# ZMO0060, Uncharacterized protein in Zymomonas mobilis

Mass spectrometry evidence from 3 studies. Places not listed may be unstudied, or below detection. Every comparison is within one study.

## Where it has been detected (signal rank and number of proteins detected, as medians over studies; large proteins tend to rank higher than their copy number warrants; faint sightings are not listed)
cultured cells	#1100 of 1600 (1 study)

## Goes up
25% hydrolysate vs minimal medium — Zymomonas mobilis ZM4 cultures grown anaerobically — 1.5× (n=3)
50% hydrolysate vs minimal medium — Zymomonas mobilis ZM4 cultures grown anaerobically — 1.8× (n=3)

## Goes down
cellobiose-adapted growth vs glucose growth — cell pellets of Zymomonas mobilis ZM4 expressing Caulobacter crescentus glycosyl hydrolase GH3 — 2× (n=3)